Title: PF3D7_1447400 Uncharacterized protein, Plasmodium falciparum [C6S3I8]

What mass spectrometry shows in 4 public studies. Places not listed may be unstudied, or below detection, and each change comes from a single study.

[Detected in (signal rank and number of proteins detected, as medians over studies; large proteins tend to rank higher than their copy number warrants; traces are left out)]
gametocytes: rank 1100 of 4300 (1 study)
cultured cells: rank 1500 of 3800 (2 studies, 1400 to 1600)
stage V gametocytes: rank 1200 of 2300 (1 study)
asexual blood stage (Plasmodium falciparum with Homo sapiens): rank 3300 of 5900 (1 study)